**Ovis aries JEQ12_014350, Keratin, type II cytoskeletal 8 [A0A836AKV8]**

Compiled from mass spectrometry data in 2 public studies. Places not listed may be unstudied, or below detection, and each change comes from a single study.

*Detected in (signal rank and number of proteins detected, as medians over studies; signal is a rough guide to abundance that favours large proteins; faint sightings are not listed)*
* liver; no. 22 of 4800 (1 study)

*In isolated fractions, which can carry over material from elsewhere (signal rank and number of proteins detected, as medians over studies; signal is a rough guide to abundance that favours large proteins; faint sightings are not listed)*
* amniotic epithelial cells, microvesicle-depleted culture medium; no. 29 of 2100 (1 study)
* amniotic epithelial cells, culture medium; no. 45 of 2400 (1 study)